# LOC100802238 (L-ascorbate peroxidase), Glycine max

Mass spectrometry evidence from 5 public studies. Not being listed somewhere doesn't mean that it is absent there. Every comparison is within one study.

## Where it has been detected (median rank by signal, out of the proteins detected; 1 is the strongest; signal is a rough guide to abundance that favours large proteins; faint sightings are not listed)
* leaf	rank 250 of 1400 (2 studies, 150 to 360)
* root	rank 620 of 5500 (1 study)
* leaf (Glycine max with Tetranychus urticae)	rank 330 of 840 (1 study)
* radicle	rank 1100 of 3100 (1 study)
* tempeh (microbial community with Glycine max)	rank 680 of 1100 (1 study)

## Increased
* Tetranychus urticae infestation (21 days) vs not infested — leaves of soybean plants (Glycine max) — 1.9-fold (n=3)